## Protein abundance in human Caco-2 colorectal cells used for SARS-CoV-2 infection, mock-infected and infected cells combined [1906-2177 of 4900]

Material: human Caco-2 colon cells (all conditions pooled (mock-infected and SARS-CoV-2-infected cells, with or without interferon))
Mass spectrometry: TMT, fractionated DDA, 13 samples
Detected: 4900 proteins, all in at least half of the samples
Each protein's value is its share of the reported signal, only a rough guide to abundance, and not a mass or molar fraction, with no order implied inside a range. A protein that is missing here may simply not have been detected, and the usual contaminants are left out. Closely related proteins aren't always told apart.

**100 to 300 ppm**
Armadillo repeat-containing protein 1 (ARMC1); Branched-chain-amino-acid aminotransferase, cytosolic (BCAT1); Caspase-8 (CASP8); Ceramide transfer protein (CERT1); Probable cytosolic iron-sulfur protein assembly protein CIAO1 (CIAO1); Endonuclease domain-containing 1 protein (ENDOD1); FAS-associated factor 2 (FAF2); Oxaloacetate tautomerase FAHD1, mitochondrial (FAHD1); Formin-binding protein 1-like (FNBP1L); Isovaleryl-CoA dehydrogenase, mitochondrial (IVD); MARCKS-related protein (MARCKSL1); Mitochondrial genome maintenance exonuclease 1 (MGME1); Large ribosomal subunit protein mL46 (MRPL46); Large ribosomal subunit protein bL9m (MRPL9); Nucleolar protein 10 (NOL10); Nucleolar protein 14 (NOP14); Sterol-4-alpha-carboxylate 3-dehydrogenase, decarboxylating (NSDHL); Phytanoyl-CoA hydroxylase-interacting protein-like (PHYHIPL); Pseudouridine-5'-phosphatase (PUDP).
Probable RNA-binding protein 19 (RBM19); RNA-binding protein 47 (RBM47); Regulator of microtubule dynamics protein 3 (RMDN3); SWI/SNF-related matrix-associated actin-dependent regulator of chromatin subfamily B member 1 (SMARCB1); Small nuclear ribonucleoprotein F (SNRPF); Beta-1-syntrophin (SNTB1); Small ubiquitin-related modifier 1 (SUMO1); Alpha-taxilin (TXLNA); Ubiquitin carboxyl-terminal hydrolase 47 (USP47).

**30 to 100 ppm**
ORF8 protein (8) from Severe acute respiratory syndrome coronavirus 2; L-aminoadipate-semialdehyde dehydrogenase-phosphopantetheinyl transferase (AASDHPPT); ATP-binding cassette sub-family F member 3 (ABCF3); Abl interactor 1 (ABI1); Complex I assembly factor ACAD9, mitochondrial (ACAD9); Acyl-CoA-binding domain-containing protein 5 (ACBD5); Adenosine deaminase (ADA); Disintegrin and metalloproteinase domain-containing protein 10 (ADAM10); Glycogen debranching enzyme (AGL); Proline-rich AKT1 substrate 1 (AKT1S1); Alpha-methylacyl-CoA racemase (AMACR); Anoctamin-6 (ANO6); Annexin A13 (ANXA13); AP-2 complex subunit alpha-2 (AP2A2); Methylthioribulose-1-phosphate dehydratase (APIP); RNA helicase aquarius (AQR); ADP-ribosylation factor GTPase-activating protein 2 (ARFGAP2); Arginine and glutamate-rich protein 1 (ARGLU1); Rho guanine nucleotide exchange factor 7 (ARHGEF7); AT-rich interactive domain-containing protein 1A (ARID1A); Outer mitochondrial transmembrane helix translocase (ATAD1); ATPase family AAA domain-containing protein 3B (ATAD3B); Arginyl-tRNA--protein transferase 1 (ATE1); Ubiquitin-like-conjugating enzyme ATG3 (ATG3); ATP synthase F(0) complex subunit k, mitochondrial (ATP5MK); V-type proton ATPase subunit D (ATP6V1D); V-type proton ATPase subunit H (ATP6V1H); Aurora kinase A (AURKA).
BAR/IMD domain-containing adapter protein 2-like 1 (BAIAP2L1); 2-oxoisovalerate dehydrogenase subunit beta, mitochondrial (BCKDHB); Bromodomain-containing protein 4 (BRD4); Ribosome biogenesis protein BRX1 homolog (BRIX1); UPF0696 protein C11orf68 (C11orf68); Calcium-binding protein 39 (CAB39); Cysteine--tRNA ligase, cytoplasmic (CARS1); Coiled-coil domain-containing protein 43 (CCDC43); Complement decay-accelerating factor (CD55); Cyclin-dependent kinase 12 (CDK12); Centrin-2 (CETN2); Chromodomain-helicase-DNA-binding protein 8 (CHD8); CCR4-NOT transcription complex subunit 1 (CNOT1); COP9 signalosome complex subunit 7b (COPS7B); Ubiquinone biosynthesis protein COQ9, mitochondrial (COQ9); Carboxypeptidase D (CPD); Carnitine O-palmitoyltransferase 2, mitochondrial (CPT2); C-terminal-binding protein 2 (CTBP2); Cullin-1 (CUL1); Cytochrome b5 (CYB5A); CXXC motif containing zinc binding protein (CZIB); Aspartate--tRNA ligase, mitochondrial (DARS2); Probable ATP-dependent RNA helicase DDX47 (DDX47); Endoribonuclease Dicer (DICER1); DnaJ homolog subfamily A member 2 (DNAJA2); DnaJ homolog subfamily A member 3, mitochondrial (DNAJA3); DnaJ homolog subfamily B member 12 (DNAJB12); DnaJ homolog subfamily C member 1 (DNAJC1).
Nondiscriminating glutamyl-tRNA synthetase EARS2, mitochondrial (EARS2); Ethylmalonyl-CoA decarboxylase (ECHDC1); Translation initiation factor eIF2B subunit gamma (EIF2B3); Epoxide hydrolase 1 (EPHX1); Epidermal growth factor receptor kinase substrate 8 (EPS8); Exosome complex component RRP40 (EXOSC3); Protein NOXP20 (FAM114A1); Constitutive coactivator of PPAR-gamma-like protein 1 (FAM120A); Peptidyl-prolyl cis-trans isomerase FKBP10 (FKBP10); Folate receptor alpha (FOLR1); Large ribosomal subunit protein mL64 (GADD45GIP1); Cyclin-G-associated kinase (GAK); GTPase-activating protein and VPS9 domain-containing protein 1 (GAPVD1); Transcriptional repressor p66-alpha (GATAD2A); Glutamine amidotransferase-like class 1 domain-containing protein 1 (GATD1); Grancalcin (GCA); GRIP and coiled-coil domain-containing protein 2 (GCC2); Gem-associated protein 5 (GEMIN5); PDZ domain-containing protein GIPC1 (GIPC1); Guanine nucleotide-binding protein G(s) subunit alpha isoforms short (GNAS); Glucosamine 6-phosphate N-acetyltransferase (GNPNAT1); Golgi-associated PDZ and coiled-coil motif-containing protein (GOPC); General transcription factor IIE subunit 1 (GTF2E1); GTP-binding protein 1 (GTPBP1); Histidine--tRNA ligase, mitochondrial (HARS2); HEAT repeat-containing protein 1 (HEATR1); Non-histone chromosomal protein HMG-14 (HMGN1); HCLS1-binding protein 3 (HS1BP3).
Huntingtin-interacting protein K (HYPK); U3 small nucleolar ribonucleoprotein protein IMP3 (IMP3); Integrin alpha-V (ITGAV); Alpha-ketoglutarate dehydrogenase component 4 (KGD4); Kinesin-like protein KIF15 (KIF15); Kinesin-like protein KIF20A (KIF20A); Kinesin-like protein KIF22 (KIF22); Kinesin-like protein KIF2A (KIF2A); Lysosome-associated membrane glycoprotein 1 (LAMP1); Ragulator complex protein LAMTOR2 (LAMTOR2); La-related protein 4 (LARP4); La-related protein 4B (LARP4B); Vesicular integral-membrane protein VIP36 (LMAN2); Leucine-rich repeat-containing protein 57 (LRRC57); U6 snRNA-associated Sm-like protein LSm6 (LSM6); Acyl-protein thioesterase 2 (LYPLA2); Cation-dependent mannose-6-phosphate receptor (M6PR); Dual specificity mitogen-activated protein kinase kinase 1 (MAP2K1); Dual specificity mitogen-activated protein kinase kinase 3 (MAP2K3); Serine/threonine-protein kinase MARK2 (MARK2); Methyl-CpG-binding domain protein 3 (MBD3); N(6)-adenosine-methyltransferase catalytic subunit METTL3 (METTL3); Microfibrillar-associated protein 1 (MFAP1); Melanoma inhibitory activity protein 2 (MIA2); MMS19 nucleotide excision repair protein homolog (MMS19); Large ribosomal subunit protein bL19m (MRPL19); Large ribosomal subunit protein uL24m (MRPL24); Large ribosomal subunit protein mL50 (MRPL50).
Small ribosomal subunit protein mS40 (MRPS18B); Metastasis-associated protein MTA1 (MTA1); Mucin-13 (MUC13); MYG1 exonuclease (MYG1); NADH dehydrogenase [ubiquinone] 1 alpha subcomplex subunit 10, mitochondrial (NDUFA10); NADH dehydrogenase [ubiquinone] 1 beta subcomplex subunit 9 (NDUFB9); NADH dehydrogenase [ubiquinone] iron-sulfur protein 8, mitochondrial (NDUFS8); NADH dehydrogenase [ubiquinone] flavoprotein 2, mitochondrial (NDUFV2); Negative elongation factor B (NELFB); U3 small nucleolar RNA-associated protein NOL7 (NOL7); Nitric oxide synthase-interacting protein (NOSIP); Cytosolic 5'-nucleotidase 3A (NT5C3A); Cytosolic Fe-S cluster assembly factor NUBP2 (NUBP2); NudC domain-containing protein 2 (NUDCD2); ADP-ribose pyrophosphatase, mitochondrial (NUDT9); Nuclear pore complex protein Nup107 (NUP107); Nuclear pore complex protein Nup133 (NUP133); Nuclear pore complex protein Nup205 (NUP205); Oxysterol-binding protein-related protein 3 (OSBPL3); Palladin (PALLD); Partitioning defective 3 homolog (PARD3); Lymphokine-activated killer T-cell-originated protein kinase (PBK); Programmed cell death protein 4 (PDCD4); Phosducin-like protein 3 (PDCL3); Prefoldin subunit 5 (PFDN5); 6-phosphofructo-2-kinase/fructose-2,6-bisphosphatase 2 (PFKFB2); Profilin (PFN2); Membrane-associated progesterone receptor component 1 (PGRMC1).
PIH1 domain-containing protein 1 (PIH1D1); Phosphatidylinositol 5-phosphate 4-kinase type-2 gamma (PIP4K2C); 1-phosphatidylinositol 4,5-bisphosphate phosphodiesterase beta-3 (PLCB3); Pleckstrin homology domain-containing family A member 5 (PLEKHA5); Multifunctional procollagen lysine hydroxylase and glycosyltransferase LH3 (PLOD3); Pyridoxal phosphate homeostasis protein (PLPBP); DNA polymerase delta subunit 3 (POLD3); DNA polymerase epsilon subunit 3 (POLE3); DNA-directed RNA polymerase I subunit RPA49 (POLR1E); DNA-directed RNA polymerase II subunit RPB11-a (POLR2J); Protein phosphatase 1 regulatory subunit 14B (PPP1R14B); Serine/threonine-protein phosphatase 4 regulatory subunit 2 (PPP4R2); Serine/threonine-protein phosphatase 4 regulatory subunit 3A (PPP4R3A); Polyglutamine-binding protein 1 (PQBP1); 5'-AMP-activated protein kinase catalytic subunit alpha-1 (PRKAA1); Protein kinase C delta type (PRKCD); Prominin-1 (PROM1); Phosphoribosyl pyrophosphate synthase-associated protein 1 (PRPSAP1); Phosphoribosyltransferase domain-containing protein 1 (PRTFDC1); Proteasome subunit beta type-4 (PSMB4); 26S proteasome non-ATPase regulatory subunit 10 (PSMD10); 26S proteasome non-ATPase regulatory subunit 5 (PSMD5); Small ribosomal subunit protein mS39 (PTCD3); Parathymosin (PTMS); Tyrosine-protein phosphatase non-receptor type 23 (PTPN23); Tyrosine-protein phosphatase non-receptor type 6 (PTPN6); KH domain-containing RNA-binding protein QKI (QKI); Rab GTPase-activating protein 1 (RABGAP1).
Ras-related protein Ral-A (RALA); Histone-binding protein RBBP7 (RBBP7); REST corepressor 1 (RCOR1); RNA exonuclease 4 (REXO4); Replication factor C subunit 5 (RFC5); Regulator of microtubule dynamics protein 1 (RMDN1); RNA-binding protein RO60 (RO60); Large ribosomal subunit protein eL34 (RPL34); Ribosomal protein S6 kinase alpha-4 (RPS6KA4); Ribonucleoside-diphosphate reductase large subunit (RRM1); Ras suppressor protein 1 (RSU1); RNA 3'-terminal phosphate cyclase (RTCA); Rhotekin (RTKN); SAP30-binding protein (SAP30BP); Specifically androgen-regulated gene protein (SARG); Protein SEC13 homolog (SEC13); Protein transport protein Sec16A (SEC16A); Translocation protein SEC62 (SEC62); SH3 domain-binding protein 1 (SH3BP1/BARGIN); Superkiller complex protein 8 (SKIC8); Tricarboxylate transport protein, mitochondrial (SLC25A1); Solute carrier family 2, facilitated glucose transporter member 1 (SLC2A1); SWI/SNF-related matrix-associated actin-dependent regulator of chromatin subfamily A member 1 (SMARCA1); SWI/SNF-related matrix-associated actin-dependent regulator of chromatin subfamily E member 1 (SMARCE1); Survival of motor neuron-related-splicing factor 30 (SMNDC1); Spermine synthase (SMS); Synaptosomal-associated protein 29 (SNAP29); U5 small nuclear ribonucleoprotein 40 kDa protein (SNRNP40).
U2 small nuclear ribonucleoprotein B'' (SNRPB2); Small nuclear ribonucleoprotein Sm D3 (SNRPD3); Sorting nexin-12 (SNX12); Sorting nexin-9 (SNX9); Sorbin and SH3 domain-containing protein 1 (SORBS1); Spermatogenesis-associated serine-rich protein 2 (SPATS2); Kunitz-type protease inhibitor 2 (SPINT2); Spondin-1 (SPON1); Serine palmitoyltransferase 1 (SPTLC1); Steroid receptor RNA activator 1 (SRA1); Signal transducer and activator of transcription 3 (STAT3); Stromal interaction molecule 1 (STIM1); Dolichyl-diphosphooligosaccharide--protein glycosyltransferase subunit STT3B (STT3B); Syntaxin-binding protein 3 (STXBP3); Protein TASOR (TASOR); Deoxyribonuclease TATDN1 (TATDN1); Transducin beta-like protein 3 (TBL3); THO complex subunit 1 (THOC1); Mitochondrial import inner membrane translocase subunit Tim9 (TIMM9); TATA element modulatory factor (TMF1); Tubulin beta-2A chain (TUBB2A); Gamma-taxilin (TXLNG); Thioredoxin domain-containing protein 17 (TXNDC17); UDP-N-acetylhexosamine pyrophosphorylase-like protein 1 (UAP1L1); NEDD8-activating enzyme E1 catalytic subunit (UBA3); Ubiquitin-associated protein 2 (UBAP2); Ubiquitin-conjugating enzyme E2 S (UBE2S); Ubiquitin-conjugating enzyme E2 T (UBE2T).
Uridine-cytidine kinase 2 (UCK2); Ubiquitin recognition factor in ER-associated degradation protein 1 (UFD1); Regulator of nonsense transcripts 2 (UPF2); Unconventional prefoldin RPB5 interactor 1 (URI1); Ubiquitin carboxyl-terminal hydrolase 39 (USP39); Ubiquitin carboxyl-terminal hydrolase 8 (USP8); U3 small nucleolar RNA-associated protein 18 homolog (UTP18); Vesicle-associated membrane protein 3 (VAMP3); Vacuolar protein-sorting-associated protein 36 (VPS36); Actin nucleation-promoting factor WASL (WASL); WD repeat and HMG-box DNA-binding protein 1 (WDHD1); Exportin-5 (XPO5); DNA repair protein XRCC1 (XRCC1); Tyrosine-protein kinase Yes (YES1); YTH domain-containing family protein 3 (YTHDF3); Transcriptional repressor protein YY1 (YY1); Zinc finger CCCH domain-containing protein 11A (ZC3H11A); MYND-type zinc finger-containing chromatin reader ZMYND8 (ZMYND8); Cytoplasmic 60S subunit biogenesis factor ZNF622 (ZNF622); Zinc finger Ran-binding domain-containing protein 2 (ZRANB2).